## Os04g0458300 (Aldose 1-epimerase) in Oryza sativa

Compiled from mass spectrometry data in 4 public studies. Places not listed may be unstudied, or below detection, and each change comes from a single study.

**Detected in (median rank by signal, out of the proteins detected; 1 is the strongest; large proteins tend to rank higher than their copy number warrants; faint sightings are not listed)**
seed [#1000 of 6000 (1 study)]
seedling [#1900 of 4200 (1 study)]
leaf [#2800 of 7500 (3 studies, 2600 to 3800)]

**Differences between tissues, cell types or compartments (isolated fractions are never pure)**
seed vs leaf — Oryza sativa — 3.5× higher (n=3)